# Escherichia coli Uncharacterized protein YeaC (yeaC) [P76231]

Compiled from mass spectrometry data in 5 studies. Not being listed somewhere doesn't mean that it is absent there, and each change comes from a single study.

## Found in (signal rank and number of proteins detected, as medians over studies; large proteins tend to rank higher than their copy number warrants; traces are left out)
  cultured cells — no. 1300 of 2200 (4 studies, 1200 to 1700)

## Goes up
  ssrA deletion vs wild type, both with pMW118 vector [Escherichia coli BW25113 cultures carrying the pMW118 vector]: 1.8-fold (n=3)
  tolC ybjP double deletion vs wild type, exponential phase [Escherichia coli BW25113 cells grown in Mueller Hinton broth, exponential phase]: 2.5-fold (n=3)

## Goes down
  editing-deficient IleRS vs wild-type IleRS, both with clpB deletion and norvaline added [Escherichia coli K-12 cells]: 1.8-fold (n=4)